Proteus mirabilis RNA polymerase-associated protein RapA (rapA) [B4F2H6]

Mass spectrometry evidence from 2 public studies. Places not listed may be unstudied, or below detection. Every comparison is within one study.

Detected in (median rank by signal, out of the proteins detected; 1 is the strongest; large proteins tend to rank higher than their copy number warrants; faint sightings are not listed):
* cultured cells: no. 200 of 1700 (1 study)
* biofilm (Proteus mirabilis with Escherichia coli): no. 1300 of 5300 (1 study)
* biofilm (Proteus mirabilis with Escherichia coli with Enterococcus faecalis): no. 1400 of 5700 (1 study)
* biofilm (Proteus mirabilis with Enterococcus faecalis): no. 1400 of 5000 (1 study)